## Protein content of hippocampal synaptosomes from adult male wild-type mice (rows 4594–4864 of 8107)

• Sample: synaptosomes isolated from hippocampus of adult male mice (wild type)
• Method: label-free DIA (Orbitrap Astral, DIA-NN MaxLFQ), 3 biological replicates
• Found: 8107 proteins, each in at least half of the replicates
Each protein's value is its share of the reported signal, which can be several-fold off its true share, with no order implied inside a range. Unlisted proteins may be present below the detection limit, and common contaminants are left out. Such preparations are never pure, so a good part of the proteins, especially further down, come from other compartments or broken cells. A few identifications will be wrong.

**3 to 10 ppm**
5031439G07Rik; Abca1 (Phospholipid-transporting ATPase ABCA1); Abcc1 (Multidrug resistance-associated protein 1); Abcc8; Acvr1b (Activin receptor type-1B); Adam17 (Disintegrin and metalloproteinase domain-containing protein 17); Agbl4 (Cytosolic carboxypeptidase 6); Ago1 (Protein argonaute-1); Aig1 (Androgen-induced gene 1 protein); Ajap1 (Adherens junction-associated protein 1); Amacr (Alpha-methylacyl-CoA racemase); Anapc4 (Anaphase-promoting complex subunit 4); Ankrd13c (Ankyrin repeat domain-containing protein 13C); Ankrd63 (Ankyrin repeat domain-containing protein 63); Ano10 (Anoctamin-10); Arfgap3 (ADP-ribosylation factor GTPase-activating protein 3); Arhgap10 (Rho GTPase-activating protein 10); Arhgef17 (Rho guanine nucleotide exchange factor 17); As3mt (Arsenite methyltransferase); Ascc3 (Activating signal cointegrator 1 complex subunit 3); Asph (Aspartyl/asparaginyl beta-hydroxylase); Atg4b (Cysteine protease ATG4B).
Atp11c (Phospholipid-transporting ATPase 11C); Bace1 (Beta-secretase 1); Bag1 (BAG family molecular chaperone regulator 1); Bcar1 (Breast cancer anti-estrogen resistance protein 1); Bnip3l (BCL2/adenovirus E1B 19 kDa protein-interacting protein 3-like); Cblb (E3 ubiquitin-protein ligase CBL-B); Ccdc43 (Coiled-coil domain-containing protein 43); Ccs (Copper chaperone for superoxide dismutase); Cdc123 (Translation initiation factor eIF2 assembly protein); Cdc37l1 (Hsp90 co-chaperone Cdc37-like 1); Cdv3 (Protein CDV3); Cers4 (Ceramide synthase 4); Cfap36 (Cilia- and flagella-associated protein 36); Chchd1 (Small ribosomal subunit protein mS37); Chd4 (Chromodomain-helicase-DNA-binding protein 4); Chmp2b (Charged multivesicular body protein 2b); Chmp5 (Charged multivesicular body protein 5); Cnot9 (CCR4-NOT transcription complex subunit 9); Cog6 (Conserved oligomeric Golgi complex subunit 6); Commd10 (COMM domain-containing protein 10); Commd3 (COMM domain-containing protein 3); Cplx3 (Complexin-3).
Ctnna3 (Catenin alpha-3); Cyp2s1 (Cytochrome P450 2S1); Dcun1d2 (DCN1-like protein 2); Degs1 (Sphingolipid delta(4)-desaturase DES1); Dennd4a; Dgkd (Diacylglycerol kinase delta); Dhcr24 (Delta(24)-sterol reductase); Dhrs13 (Dehydrogenase/reductase SDR family member 13); Diablo (Diablo IAP-binding mitochondrial protein); Dnajb5 (DnaJ homolog subfamily B member 5); Dop1b (Protein DOP1B); Dpcd (Protein DPCD); Dpm3 (Dolichol-phosphate mannosyltransferase subunit 3); Drap1 (Dr1-associated corepressor); Dvl1 (Segment polarity protein dishevelled homolog DVL-1); Edf1 (Endothelial differentiation-related factor 1); Efl1 (Elongation factor-like GTPase 1); Efnb1 (Ephrin-B1); Eif2b2 (Translation initiation factor eIF2B subunit beta); Entpd6 (Ectonucleoside triphosphate diphosphohydrolase 6); Ephx4 (Epoxide hydrolase 4); Erap1 (Endoplasmic reticulum aminopeptidase 1).
Ergic2 (Endoplasmic reticulum-Golgi intermediate compartment protein 2); Etnppl (Ethanolamine-phosphate phospho-lyase); Fads1 (Acyl-CoA (8-3)-desaturase); Faim (Fas apoptotic inhibitory molecule 1); Fbll1 (RNA 2'-O-methyltransferase FBLL1); Ferry3 (FERRY endosomal RAB5 effector complex subunit 3); Fgf1 (Fibroblast growth factor 1); Fntb (Protein farnesyltransferase subunit beta); Fubp3; Galns (N-acetylgalactosamine-6-sulfatase); Gfpt1 (Glutamine--fructose-6-phosphate aminotransferase [isomerizing] 1); Ggact (Gamma-glutamylaminecyclotransferase); Ggt1 (Glutathione hydrolase 1 proenzyme); Git2 (ARF GTPase-activating protein GIT2); Gjc2 (Gap junction gamma-2 protein); Golga4 (Golgin subfamily A member 4); Gsg1l (Germ cell-specific gene 1-like protein); Gstt1 (Glutathione S-transferase theta-1); Gtf3c3; Hcn3 (Potassium/sodium hyperpolarization-activated cyclic nucleotide-gated channel 3); Hdac5 (Histone deacetylase 5); Hmbs (Porphobilinogen deaminase).
Hs2st1 (Heparan sulfate 2-O-sulfotransferase 1); Iah1 (Isoamyl acetate-hydrolyzing esterase 1 homolog); Igsf3 (Immunoglobulin superfamily member 3); Ilf3 (Interleukin enhancer-binding factor 3); Ip6k1 (Inositol hexakisphosphate kinase 1); Irak1 (Interleukin-1 receptor-associated kinase 1); Irs2 (Insulin receptor substrate 2); Itfg2 (KICSTOR complex protein ITFG2); Itih3 (Inter-alpha-trypsin inhibitor heavy chain H3); Itpk1 (Inositol-tetrakisphosphate 1-kinase); Jcad (Junctional cadherin 5-associated protein); Jmy (Junction-mediating and -regulatory protein); Kcna3 (Potassium voltage-gated channel subfamily A member 3); Kcnc2 (Voltage-gated potassium channel KCNC2); Kcnc4 (Voltage-gated potassium channel KCNC4); Kcnmb4 (Calcium-activated potassium channel subunit beta-4); Kcnq3 (Potassium voltage-gated channel subfamily KQT member 3); Kcnt1 (Potassium channel subfamily T member 1); Kdelr2 (ER lumen protein-retaining receptor 2); Kiaa0319l (Dyslexia-associated protein KIAA0319-like protein); Kif1b (Kinesin-like protein KIF1B); Kif21b (Kinesin-like protein KIF21B).
Kl (Klotho); Klc4 (Kinesin light chain 4); Kndc1 (Kinase non-catalytic C-lobe domain-containing protein 1); Ksr2 (Kinase suppressor of Ras 2); Lage3 (EKC/KEOPS complex subunit Lage3); Lamtor2 (Ragulator complex protein LAMTOR2); Larp4b (La-related protein 4B); Limch1 (LIM and calponin homology domains-containing protein 1); Lipa (Lysosomal acid lipase/cholesteryl ester hydrolase); Lrba (Lipopolysaccharide-responsive and beige-like anchor protein); Lrrc49 (Leucine-rich repeat-containing protein 49); Lsm14a (Protein LSM14 homolog A); Lsm3 (U6 snRNA-associated Sm-like protein LSm3); Lsm8 (U6 snRNA-associated Sm-like protein LSm8); Ltn1 (E3 ubiquitin-protein ligase listerin); Lurap1 (Leucine rich adaptor protein 1); Lyst (Lysosomal-trafficking regulator); Maged2; Man2b1 (Lysosomal alpha-mannosidase); Manea (Glycoprotein endo-alpha-1,2-mannosidase); Maneal (Glycoprotein endo-alpha-1,2-mannosidase-like protein); Map3k13 (Mitogen-activated protein kinase kinase kinase 13).
Mapkap1 (Target of rapamycin complex 2 subunit MAPKAP1); Mast4 (Microtubule-associated serine/threonine-protein kinase 4); Matk (Megakaryocyte-associated tyrosine-protein kinase); Mb21d2 (Nucleotidyltransferase MB21D2); Mcoln1 (Mucolipin-1); Mlip (Muscular LMNA-interacting protein); Mroh1 (Maestro heat-like repeat-containing protein family member 1); Mrpl14 (Large ribosomal subunit protein uL14m); Mrpl30 (Large ribosomal subunit protein uL30m); Mrpl49 (Large ribosomal subunit protein mL49); Mrps18a (Large ribosomal subunit protein mL66); Mrps24 (Small ribosomal subunit protein uS3m); Mrps26 (Small ribosomal subunit protein mS26); Msmo1 (Methylsterol monooxygenase 1); Mtus2 (Microtubule-associated tumor suppressor candidate 2 homolog); Myo1c (Unconventional myosin-Ic); Naa20 (N-alpha-acetyltransferase 20); Nalcn (Sodium leak channel NALCN); Ndufaf6 (NADH dehydrogenase (ubiquinone) complex I, assembly factor 6); Nfix (Nuclear factor 1 X-type); Ninj1 (Ninjurin-1); Npc1 (NPC intracellular cholesterol transporter 1).
Npr2 (Atrial natriuretic peptide receptor 2); Nqo1 (NAD(P)H dehydrogenase [quinone] 1); Nt5dc2; Oxnad1 (Oxidoreductase NAD-binding domain-containing protein 1); Paox (Peroxisomal N(1)-acetyl-spermine/spermidine oxidase); Paqr9 (Membrane progesterone receptor epsilon); Parva (Alpha-parvin); Pcmtd1 (Protein-L-isoaspartate O-methyltransferase domain-containing protein 1); Pde12 (2',5'-phosphodiesterase 12); Pex16 (Peroxisomal membrane protein PEX16); Pex5 (Peroxisomal targeting signal 1 receptor); Pfdn4; Phka1 (Phosphorylase b kinase regulatory subunit alpha, skeletal muscle isoform); Pir (Pirin); Plcb3 (1-phosphatidylinositol 4,5-bisphosphate phosphodiesterase beta-3); Plcb4; Plekhm3 (Pleckstrin homology domain-containing family M member 3); Plppr1 (Phospholipid phosphatase-related protein type 1); Pls1 (Plastin-1); Plscr4 (Phospholipid scramblase 4); Podxl2 (Podocalyxin-like protein 2); Ppip5k1 (Inositol hexakisphosphate and diphosphoinositol-pentakisphosphate kinase 1).
Prag1 (Inactive tyrosine-protein kinase PRAG1); Prkg2 (cGMP-dependent protein kinase 2); Psmd10 (26S proteasome non-ATPase regulatory subunit 10); Ptk7 (Inactive tyrosine-protein kinase 7); Ptp4a3 (Protein tyrosine phosphatase type IVA 3); Ptpdc1 (Protein tyrosine phosphatase domain-containing protein 1); Ptrhd1 (Putative peptidyl-tRNA hydrolase PTRHD1); Rabepk (Rab9 effector protein with kelch motifs); Rad23a (UV excision repair protein RAD23 homolog A); Ranbp3 (Ran-binding protein 3); Rapgef1; Rapgefl1 (Rap guanine nucleotide exchange factor-like 1); Rbbp4 (Histone-binding protein RBBP4); Rcn1 (Reticulocalbin-1); Rhof (Rho-related GTP-binding protein RhoF); Rmdn2 (Regulator of microtubule dynamics protein 2); Rmnd5a (E3 ubiquitin-protein ligase RMND5A); Rnf121 (E3 ubiquitin ligase Rnf121); Rps6ka1 (Ribosomal protein S6 kinase alpha-1); Scaper; Scg5 (Neuroendocrine protein 7B2); Selenof (Selenoprotein F).
Sema5a (Semaphorin-5A); Sema6b (Semaphorin-6B); Sephs2 (Selenide, water dikinase 2); Setd3 (Actin-histidine N-methyltransferase); Sft2d2 (Vesicle transport protein SFT2B); Sgce (Epsilon-sarcoglycan); Sgsh; Skic3 (Superkiller complex protein 3); Slc13a5 (Na(+)/citrate cotransporter); Slc16a2 (Monocarboxylate transporter 8); Slc18a3 (Vesicular acetylcholine transporter); Slc25a53; Slc35b4 (Nucleotide sugar transporter SLC35B4); Slc6a2 (Sodium-dependent noradrenaline transporter); Slitrk2 (SLIT and NTRK-like protein 2); Smad2 (Mothers against decapentaplegic homolog 2); Snap23 (Synaptosomal-associated protein 23); Snx13 (Sorting nexin-13); Snx33 (Sorting nexin-33); Sorcs1 (VPS10 domain-containing receptor SorCS1); Spg21 (Maspardin); Spock1 (Testican-1).
Spred1 (Sprouty-related, EVH1 domain-containing protein 1); Spred2 (Sprouty-related, EVH1 domain-containing protein 2); Sptlc1 (Serine palmitoyltransferase 1); Stat1 (Signal transducer and activator of transcription 1); Stom (Stomatin); Strbp (Spermatid perinuclear RNA-binding protein); Tacc1 (Transforming acidic coiled-coil-containing protein 1); Tango2 (Transport and Golgi organization 2 homolog); Tex2 (Testis-expressed protein 2); Tha1; Thumpd1 (THUMP domain-containing protein 1); Timm17a (Mitochondrial import inner membrane translocase subunit Tim17-A); Tmem100 (Transmembrane protein 100); Tmem200a (Transmembrane protein 200A); Tmpo; Tmsb10 (Thymosin beta-10); Tnfaip8 (Tumor necrosis factor alpha-induced protein 8); Tor1a (Torsin-1A); Trappc13 (Trafficking protein particle complex subunit 13); Tspan9 (Tetraspanin-9); Tspo (Translocator protein); Ttc27 (Tetratricopeptide repeat protein 27).
Ttl (Tubulin--tyrosine ligase); Tulp4 (Tubby-related protein 4); Tyro3 (Tyrosine-protein kinase receptor TYRO3); Ube2r2 (Ubiquitin-conjugating enzyme E2 R2); Ubp1 (Upstream-binding protein 1); Ubr2 (E3 ubiquitin-protein ligase UBR2); Ubr3 (E3 ubiquitin-protein ligase UBR3); Uevld (Ubiquitin-conjugating enzyme E2 variant 3); Ulk2 (Serine/threonine-protein kinase ULK2); Umps (Uridine 5'-monophosphate synthase); Unc13c (Protein unc-13 homolog C); Usp11 (Ubiquitin carboxyl-terminal hydrolase 11); Usp12 (Ubiquitin carboxyl-terminal hydrolase 12); Usp8 (Ubiquitin carboxyl-terminal hydrolase 8); Vcpkmt (Protein N-lysine methyltransferase METTL21D); Vldlr (Very low-density lipoprotein receptor); Vps37b (Vacuolar protein sorting-associated protein 37B); Wasf2 (Actin-binding protein WASF2); Washc3 (WASH complex subunit 3); Wdr24 (GATOR2 complex protein WDR24); Wipf2 (WAS/WASL-interacting protein family member 2); Wwc1 (Protein KIBRA).
Wwc2 (Protein WWC2); Yipf4 (Protein YIPF4); Ythdf1 (YTH domain-containing family protein 1); Zbtb18 (Zinc finger and BTB domain-containing protein 18); Znf207 (BUB3-interacting and GLEBS motif-containing protein ZNF207); Zswim8 (Zinc finger SWIM domain-containing protein 8); Zw10 (Centromere/kinetochore protein zw10 homolog).